Dimethylbenzimidazole

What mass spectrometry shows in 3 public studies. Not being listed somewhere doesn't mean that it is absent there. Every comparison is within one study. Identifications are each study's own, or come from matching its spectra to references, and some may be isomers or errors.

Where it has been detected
lung (Mus musculus) [1 study]
vinegar (microbial community) [1 study]

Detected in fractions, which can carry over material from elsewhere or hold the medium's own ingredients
cultured cells, ethyl acetate extract of culture broth (Escherichia coli) [1 study]

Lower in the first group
hyperoxia (>95% O2) vs room air, saline-treated — lungs of adult female C57BL/6 mice — 16× (n=3)